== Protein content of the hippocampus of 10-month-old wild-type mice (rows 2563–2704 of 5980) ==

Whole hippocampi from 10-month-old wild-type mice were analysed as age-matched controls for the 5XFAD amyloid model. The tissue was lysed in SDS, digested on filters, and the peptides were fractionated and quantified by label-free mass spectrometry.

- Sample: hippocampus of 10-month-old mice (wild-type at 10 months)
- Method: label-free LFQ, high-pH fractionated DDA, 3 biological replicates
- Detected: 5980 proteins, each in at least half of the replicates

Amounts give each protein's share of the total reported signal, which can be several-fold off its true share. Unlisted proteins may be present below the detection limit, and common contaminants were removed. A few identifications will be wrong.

{"rank": 2563, "gene": "Shisa4", "name": "Protein shisa-4", "share (ppm)": 21, "detected_in": "3/3"}
{"rank": 2564, "gene": "Denr", "name": "Density-regulated protein", "share (ppm)": 21, "detected_in": "3/3"}
{"rank": 2565, "gene": "Slc7a5", "name": "Large neutral amino acids transporter small subunit 1", "share (ppm)": 21, "detected_in": "3/3"}
{"rank": 2566, "gene": "Syap1", "name": "Synapse-associated protein 1", "share (ppm)": 21, "detected_in": "3/3"}
{"rank": 2567, "gene": "Mogs", "name": "Mannosyl-oligosaccharide glucosidase", "share (ppm)": 21, "detected_in": "3/3"}
{"rank": 2568, "gene": "Nt5c2", "name": "Cytosolic purine 5'-nucleotidase", "share (ppm)": 21, "detected_in": "3/3"}
{"rank": 2569, "gene": "Dnajb1", "name": "DnaJ homolog subfamily B member 1", "share (ppm)": 21, "detected_in": "3/3"}
{"rank": 2570, "gene": "Trnt1", "name": "CCA tRNA nucleotidyltransferase 1, mitochondrial", "share (ppm)": 21, "detected_in": "3/3"}
{"rank": 2571, "gene": "Ppih", "name": "Peptidyl-prolyl cis-trans isomerase H", "share (ppm)": 21, "detected_in": "3/3"}
{"rank": 2572, "gene": "Ado", "name": "2-aminoethanethiol dioxygenase", "share (ppm)": 21, "detected_in": "3/3"}
{"rank": 2573, "gene": "Pick1", "name": "Galectin", "share (ppm)": 21, "detected_in": "3/3"}
{"rank": 2574, "gene": "Cyth2", "name": "Cytohesin-2", "share (ppm)": 21, "detected_in": "3/3"}
{"rank": 2575, "gene": "Slirp", "name": "SRA stem-loop-interacting RNA-binding protein, mitochondrial", "share (ppm)": 21, "detected_in": "3/3"}
{"rank": 2576, "gene": "Gng10", "name": "Guanine nucleotide-binding protein G(I)/G(S)/G(O) subunit gamma-10", "share (ppm)": 21, "detected_in": "3/3"}
{"rank": 2577, "gene": "Fmn2", "name": "Formin-2", "share (ppm)": 21, "detected_in": "3/3"}
{"rank": 2578, "gene": "Pik3c3", "name": "Phosphatidylinositol 3-kinase catalytic subunit type 3", "share (ppm)": 21, "detected_in": "3/3"}
{"rank": 2579, "gene": "Celf1", "name": "CUGBP Elav-like family member 1", "share (ppm)": 21, "detected_in": "3/3"}
{"rank": 2580, "gene": "Hmga1", "name": "High mobility group protein HMG-I/HMG-Y", "share (ppm)": 21, "detected_in": "3/3"}
{"rank": 2581, "gene": "Timm8a1", "name": "Mitochondrial import inner membrane translocase subunit Tim8 A", "share (ppm)": 21, "detected_in": "3/3"}
{"rank": 2582, "gene": "Rragc", "name": "Ras-related GTP-binding protein C", "share (ppm)": 21, "detected_in": "3/3"}
{"rank": 2583, "gene": "Lzts3", "name": "Leucine zipper putative tumor suppressor 3", "share (ppm)": 21, "detected_in": "3/3"}
{"rank": 2584, "gene": "Ube3c", "name": "Ubiquitin-protein ligase E3C", "share (ppm)": 21, "detected_in": "3/3"}
{"rank": 2585, "gene": "Mrrf", "name": "Ribosome-recycling factor, mitochondrial", "share (ppm)": 21, "detected_in": "3/3"}
{"rank": 2586, "gene": "Rbm25", "name": "RNA-binding protein 25", "share (ppm)": 21, "detected_in": "3/3"}
{"rank": 2587, "gene": "Rgs6", "name": "Regulator of G-protein signaling 6", "share (ppm)": 21, "detected_in": "3/3"}
{"rank": 2588, "gene": "Ssbp1", "name": "Single-stranded DNA-binding protein, mitochondrial", "share (ppm)": 21, "detected_in": "3/3"}
{"rank": 2589, "gene": "Gpx1", "name": "Glutathione peroxidase 1", "share (ppm)": 21, "detected_in": "3/3"}
{"rank": 2590, "gene": "Cacna2d2", "name": "Voltage-dependent calcium channel subunit alpha-2/delta-2", "share (ppm)": 21, "detected_in": "3/3"}
{"rank": 2591, "gene": "Mtap", "name": "S-methyl-5'-thioadenosine phosphorylase", "share (ppm)": 21, "detected_in": "3/3"}
{"rank": 2592, "gene": "Inpp5a", "name": "Inositol polyphosphate-5-phosphatase A", "share (ppm)": 21, "detected_in": "3/3"}
{"rank": 2593, "gene": "Ube2v2", "name": "Ubiquitin-conjugating enzyme E2 variant 2", "share (ppm)": 21, "detected_in": "3/3"}
{"rank": 2594, "gene": "Zfp334", "name": "Zinc finger protein 334", "share (ppm)": 21, "detected_in": "2/3"}
{"rank": 2595, "gene": "Ptrh2", "name": "Peptidyl-tRNA hydrolase 2, mitochondrial", "share (ppm)": 21, "detected_in": "3/3"}
{"rank": 2596, "gene": "Rcn2", "name": "Reticulocalbin-2", "share (ppm)": 21, "detected_in": "3/3"}
{"rank": 2597, "gene": "Tra2b", "name": "Transformer-2 protein homolog beta", "share (ppm)": 21, "detected_in": "3/3"}
{"rank": 2598, "gene": "Vps28", "name": "Vacuolar protein sorting-associated protein 28 homolog", "share (ppm)": 21, "detected_in": "3/3"}
{"rank": 2599, "gene": "Poglut1", "name": "Protein O-glucosyltransferase 1", "share (ppm)": 21, "detected_in": "3/3"}
{"rank": 2600, "gene": "Ermp1", "name": "Endoplasmic reticulum metallopeptidase 1", "share (ppm)": 21, "detected_in": "3/3"}
{"rank": 2601, "gene": "Sacs", "name": "Sacsin", "share (ppm)": 21, "detected_in": "3/3"}
{"rank": 2602, "gene": "Luc7l3", "name": "Luc7-like protein 3", "share (ppm)": 21, "detected_in": "3/3"}
{"rank": 2603, "gene": "Esyt1", "name": "Extended synaptotagmin-1", "share (ppm)": 21, "detected_in": "3/3"}
{"rank": 2604, "gene": "Tnc", "name": "Tenascin", "share (ppm)": 21, "detected_in": "3/3"}
{"rank": 2605, "gene": "Acy1", "name": "Aminoacylase-1", "share (ppm)": 21, "detected_in": "3/3"}
{"rank": 2606, "gene": "Chd1", "name": "Chromodomain-helicase-DNA-binding protein 1", "share (ppm)": 21, "detected_in": "3/3"}
{"rank": 2607, "gene": "Rab33b", "name": "Ras-related protein Rab-33B", "share (ppm)": 21, "detected_in": "3/3"}
{"rank": 2608, "gene": "Ethe1", "name": "Persulfide dioxygenase ETHE1, mitochondrial", "share (ppm)": 21, "detected_in": "3/3"}
{"rank": 2609, "gene": "Lrrc8a", "name": "Volume-regulated anion channel subunit LRRC8A", "share (ppm)": 21, "detected_in": "3/3"}
{"rank": 2610, "gene": "Smarcd1", "name": "SWI/SNF-related matrix-associated actin-dependent regulator of chromatin subfamily D member 1", "share (ppm)": 21, "detected_in": "3/3"}
{"rank": 2611, "gene": "Ehd4", "name": "EH domain-containing protein 4", "share (ppm)": 21, "detected_in": "3/3"}
{"rank": 2612, "gene": "Erc1", "name": "ELKS/Rab6-interacting/CAST family member 1", "share (ppm)": 21, "detected_in": "3/3"}
{"rank": 2613, "gene": "Ufm1", "name": "Ubiquitin-fold modifier 1", "share (ppm)": 21, "detected_in": "3/3"}
{"rank": 2614, "gene": "Nfu1", "name": "NFU1 iron-sulfur cluster scaffold homolog, mitochondrial", "share (ppm)": 21, "detected_in": "3/3"}
{"rank": 2615, "gene": "Rpl37a", "name": "Large ribosomal subunit protein eL43", "share (ppm)": 21, "detected_in": "3/3"}
{"rank": 2616, "gene": "Pakap", "name": "Paralemmin A kinase anchor protein", "share (ppm)": 21, "detected_in": "3/3"}
{"rank": 2617, "gene": "Ipo4", "name": "Importin-4", "share (ppm)": 21, "detected_in": "3/3"}
{"rank": 2618, "gene": "C1qb", "name": "Complement C1q subcomponent subunit B", "share (ppm)": 21, "detected_in": "3/3"}
{"rank": 2619, "gene": "Ddah2", "name": "Putative hydrolase DDAH2", "share (ppm)": 21, "detected_in": "3/3"}
{"rank": 2620, "gene": "Dhx30", "name": "ATP-dependent RNA helicase DHX30", "share (ppm)": 20, "detected_in": "3/3"}
{"rank": 2621, "gene": "Mybbp1a", "name": "Myb-binding protein 1A", "share (ppm)": 20, "detected_in": "3/3"}
{"rank": 2622, "gene": "Sepsecs", "name": "O-phosphoseryl-tRNA(Sec) selenium transferase", "share (ppm)": 20, "detected_in": "2/3"}
{"rank": 2623, "gene": "Oxsm", "name": "3-oxoacyl-[acyl-carrier-protein] synthase, mitochondrial", "share (ppm)": 20, "detected_in": "3/3"}
{"rank": 2624, "gene": "Bles03", "name": "UPF0696 protein C11orf68 homolog", "share (ppm)": 20, "detected_in": "3/3"}
{"rank": 2625, "gene": "Efr3a", "name": "Protein EFR3 homolog A", "share (ppm)": 20, "detected_in": "3/3"}
{"rank": 2626, "gene": "Magoh", "name": "Protein mago nashi homolog", "share (ppm)": 20, "detected_in": "3/3"}
{"rank": 2627, "gene": "Washc5", "name": "WASH complex subunit 5", "share (ppm)": 20, "detected_in": "3/3"}
{"rank": 2628, "gene": "Atp2c1", "name": "Calcium-transporting ATPase type 2C member 1", "share (ppm)": 20, "detected_in": "3/3"}
{"rank": 2629, "gene": "Abracl", "name": "Costars family protein ABRACL", "share (ppm)": 20, "detected_in": "3/3"}
{"rank": 2630, "gene": "Macrod1", "name": "ADP-ribose glycohydrolase MACROD1", "share (ppm)": 20, "detected_in": "3/3"}
{"rank": 2631, "gene": "Mtfr1l", "name": "Mitochondrial fission regulator 1-like", "share (ppm)": 20, "detected_in": "3/3"}
{"rank": 2632, "gene": "Rps28", "name": "Small ribosomal subunit protein eS28", "share (ppm)": 20, "detected_in": "3/3"}
{"rank": 2633, "gene": "Daam1", "name": "Disheveled-associated activator of morphogenesis 1", "share (ppm)": 20, "detected_in": "3/3"}
{"rank": 2634, "gene": "Arhgef9", "name": "Rho guanine nucleotide exchange factor 9", "share (ppm)": 20, "detected_in": "3/3"}
{"rank": 2635, "gene": "Sh3kbp1", "name": "SH3 domain-containing kinase-binding protein 1", "share (ppm)": 20, "detected_in": "3/3"}
{"rank": 2636, "gene": "Hint3", "name": "Adenosine 5'-monophosphoramidase HINT3", "share (ppm)": 20, "detected_in": "3/3"}
{"rank": 2637, "gene": "Vstm2a", "name": "V-set and transmembrane domain-containing protein 2A", "share (ppm)": 20, "detected_in": "3/3"}
{"rank": 2638, "gene": "Enpp2", "name": "Autotaxin", "share (ppm)": 20, "detected_in": "3/3"}
{"rank": 2639, "gene": "Grpel1", "name": "GrpE protein homolog 1, mitochondrial", "share (ppm)": 20, "detected_in": "3/3"}
{"rank": 2640, "gene": "Tomm20", "name": "Mitochondrial import receptor subunit TOM20 homolog", "share (ppm)": 20, "detected_in": "3/3"}
{"rank": 2641, "gene": "Sntb1", "name": "Beta-1-syntrophin", "share (ppm)": 20, "detected_in": "3/3"}
{"rank": 2642, "gene": "Nid2", "name": "Nidogen-2", "share (ppm)": 20, "detected_in": "3/3"}
{"rank": 2643, "gene": "Rbbp4", "name": "Histone-binding protein RBBP4", "share (ppm)": 20, "detected_in": "3/3"}
{"rank": 2644, "gene": "Ica1", "name": "Islet cell autoantigen 1", "share (ppm)": 20, "detected_in": "3/3"}
{"rank": 2645, "gene": "Gatd1", "name": "Glutamine amidotransferase-like class 1 domain-containing protein 1", "share (ppm)": 20, "detected_in": "3/3"}
{"rank": 2646, "gene": "Stt3b", "name": "Dolichyl-diphosphooligosaccharide--protein glycosyltransferase subunit STT3B", "share (ppm)": 20, "detected_in": "3/3"}
{"rank": 2647, "gene": "Ubr1", "name": "E3 ubiquitin-protein ligase", "share (ppm)": 20, "detected_in": "3/3"}
{"rank": 2648, "gene": "Lrp1b", "name": "Low-density lipoprotein receptor-related protein 1B", "share (ppm)": 20, "detected_in": "3/3"}
{"rank": 2649, "gene": "Pdcd10", "name": "Programmed cell death protein 10", "share (ppm)": 20, "detected_in": "3/3"}
{"rank": 2650, "gene": "Eps15", "name": "Epidermal growth factor receptor substrate 15", "share (ppm)": 20, "detected_in": "3/3"}
{"rank": 2651, "gene": "Aplp2", "name": "Amyloid beta precursor like protein 2", "share (ppm)": 20, "detected_in": "3/3"}
{"rank": 2652, "gene": "Plekhg5", "name": "Pleckstrin homology domain-containing family G member 5", "share (ppm)": 20, "detected_in": "3/3"}
{"rank": 2653, "gene": "Stx6", "name": "Syntaxin-6", "share (ppm)": 20, "detected_in": "3/3"}
{"rank": 2654, "gene": "Armc8", "name": "Armadillo repeat-containing protein 8", "share (ppm)": 20, "detected_in": "3/3"}
{"rank": 2655, "gene": "Flad1", "name": "FAD synthase", "share (ppm)": 20, "detected_in": "3/3"}
{"rank": 2656, "gene": "Wdr45b", "name": "WD repeat domain phosphoinositide-interacting protein 3", "share (ppm)": 20, "detected_in": "3/3"}
{"rank": 2657, "gene": "Ccar1", "name": "Cell division cycle and apoptosis regulator protein 1", "share (ppm)": 20, "detected_in": "3/3"}
{"rank": 2658, "gene": "Aprt", "name": "Adenine phosphoribosyltransferase", "share (ppm)": 20, "detected_in": "3/3"}
{"rank": 2659, "gene": "Rasgrf2", "name": "Ras-specific guanine nucleotide-releasing factor 2", "share (ppm)": 20, "detected_in": "3/3"}
{"rank": 2660, "gene": "Jup", "name": "Junction plakoglobin", "share (ppm)": 20, "detected_in": "3/3"}
{"rank": 2661, "gene": "Itch", "name": "E3 ubiquitin-protein ligase Itchy", "share (ppm)": 20, "detected_in": "3/3"}
{"rank": 2662, "gene": "Anp32b", "name": "Acidic leucine-rich nuclear phosphoprotein 32 family member B", "share (ppm)": 20, "detected_in": "3/3"}
{"rank": 2663, "gene": "Gba2", "name": "Non-lysosomal glucosylceramidase", "share (ppm)": 20, "detected_in": "3/3"}
{"rank": 2664, "gene": "Myo1c", "name": "Unconventional myosin-Ic", "share (ppm)": 20, "detected_in": "3/3"}
{"rank": 2665, "gene": "Prune2", "name": "Protein prune homolog 2", "share (ppm)": 20, "detected_in": "3/3"}
{"rank": 2666, "gene": "Acads", "name": "Short-chain specific acyl-CoA dehydrogenase, mitochondrial", "share (ppm)": 20, "detected_in": "3/3"}
{"rank": 2667, "gene": "Mtmr6", "name": "Phosphatidylinositol-3,5-bisphosphate 3-phosphatase MTMR6", "share (ppm)": 19, "detected_in": "3/3"}
{"rank": 2668, "gene": "Jph3", "name": "Junctophilin-3", "share (ppm)": 19, "detected_in": "3/3"}
{"rank": 2669, "gene": "Mesd", "name": "LRP chaperone MESD", "share (ppm)": 19, "detected_in": "3/3"}
{"rank": 2670, "gene": "Ntrk3", "name": "NT-3 growth factor receptor", "share (ppm)": 19, "detected_in": "3/3"}
{"rank": 2671, "gene": "Creld1", "name": "Protein disulfide isomerase Creld1", "share (ppm)": 19, "detected_in": "3/3"}
{"rank": 2672, "gene": "Ric8a", "name": "Chaperone Ric-8A", "share (ppm)": 19, "detected_in": "3/3"}
{"rank": 2673, "gene": "Abcb1b", "name": "ATP-dependent translocase ABCB1", "share (ppm)": 19, "detected_in": "3/3"}
{"rank": 2674, "gene": "Nup205", "name": "Nucleoporin 205", "share (ppm)": 19, "detected_in": "3/3"}
{"rank": 2675, "gene": "Pkp2", "name": "Plakophilin-2", "share (ppm)": 19, "detected_in": "3/3"}
{"rank": 2676, "gene": "Smarca4", "name": "SWI/SNF-related matrix-associated actin-dependent regulator of chromatin subfamily A member 4", "share (ppm)": 19, "detected_in": "3/3"}
{"rank": 2677, "gene": "Sh2d5", "name": "SH2 domain-containing protein 5", "share (ppm)": 19, "detected_in": "3/3"}
{"rank": 2678, "gene": "Atat1", "name": "Alpha-tubulin N-acetyltransferase 1", "share (ppm)": 19, "detected_in": "3/3"}
{"rank": 2679, "gene": "Ddi2", "name": "Protein DDI1 homolog 2", "share (ppm)": 19, "detected_in": "3/3"}
{"rank": 2680, "gene": "Smarca5", "name": "SWI/SNF-related matrix-associated actin-dependent regulator of chromatin subfamily A member 5", "share (ppm)": 19, "detected_in": "3/3"}
{"rank": 2681, "gene": "Pitpnb", "name": "Phosphatidylinositol transfer protein beta isoform", "share (ppm)": 19, "detected_in": "3/3"}
{"rank": 2682, "gene": "Zzef1", "name": "Zinc finger ZZ-type and EF-hand domain-containing protein 1", "share (ppm)": 19, "detected_in": "3/3"}
{"rank": 2683, "gene": "Mrps27", "name": "Small ribosomal subunit protein mS27", "share (ppm)": 19, "detected_in": "3/3"}
{"rank": 2684, "gene": "Trappc11", "name": "Trafficking protein particle complex subunit 11", "share (ppm)": 19, "detected_in": "3/3"}
{"rank": 2685, "gene": "Plcb3", "name": "1-phosphatidylinositol 4,5-bisphosphate phosphodiesterase beta-3", "share (ppm)": 19, "detected_in": "3/3"}
{"rank": 2686, "gene": "Magi1", "name": "Membrane-associated guanylate kinase, WW and PDZ domain-containing protein 1", "share (ppm)": 19, "detected_in": "3/3"}
{"rank": 2687, "gene": "Vps33a", "name": "Vacuolar protein sorting-associated protein 33A", "share (ppm)": 19, "detected_in": "3/3"}
{"rank": 2688, "gene": "Mtx3", "name": "Metaxin", "share (ppm)": 19, "detected_in": "3/3"}
{"rank": 2689, "gene": "Dkc1", "name": "H/ACA ribonucleoprotein complex subunit DKC1", "share (ppm)": 19, "detected_in": "3/3"}
{"rank": 2690, "gene": "Pgs1", "name": "CDP-diacylglycerol--glycerol-3-phosphate 3-phosphatidyltransferase, mitochondrial", "share (ppm)": 19, "detected_in": "3/3"}
{"rank": 2691, "gene": "Arhgap5", "name": "Rho GTPase-activating protein 5", "share (ppm)": 19, "detected_in": "3/3"}
{"rank": 2692, "gene": "Ddx42", "name": "ATP-dependent RNA helicase DDX42", "share (ppm)": 19, "detected_in": "3/3"}
{"rank": 2693, "gene": "Marcksl1", "name": "MARCKS-related protein", "share (ppm)": 19, "detected_in": "3/3"}
{"rank": 2694, "gene": "Oscp1", "name": "Protein OSCP1", "share (ppm)": 19, "detected_in": "3/3"}
{"rank": 2695, "gene": "Crtc1", "name": "CREB-regulated transcription coactivator 1", "share (ppm)": 19, "detected_in": "3/3"}
{"rank": 2696, "gene": "Slc2a13", "name": "Proton myo-inositol cotransporter", "share (ppm)": 19, "detected_in": "3/3"}
{"rank": 2697, "gene": "Tbca", "name": "Tubulin-specific chaperone A", "share (ppm)": 19, "detected_in": "3/3"}
{"rank": 2698, "gene": "Arih1", "name": "E3 ubiquitin-protein ligase ARIH1", "share (ppm)": 19, "detected_in": "3/3"}
{"rank": 2699, "gene": "Lama1", "name": "Laminin subunit alpha-1", "share (ppm)": 19, "detected_in": "3/3"}
{"rank": 2700, "gene": "Usp24", "name": "Ubiquitin carboxyl-terminal hydrolase 24", "share (ppm)": 19, "detected_in": "3/3"}
{"rank": 2701, "gene": "Camsap1", "name": "Calmodulin-regulated spectrin-associated protein 1", "share (ppm)": 19, "detected_in": "3/3"}
{"rank": 2702, "gene": "Eif6", "name": "Eukaryotic translation initiation factor 6", "share (ppm)": 19, "detected_in": "3/3"}
{"rank": 2703, "gene": "Cpne5", "name": "Copine-5", "share (ppm)": 19, "detected_in": "3/3"}
{"rank": 2704, "gene": "Rab27b", "name": "Ras-related protein Rab-27B", "share (ppm)": 19, "detected_in": "3/3"}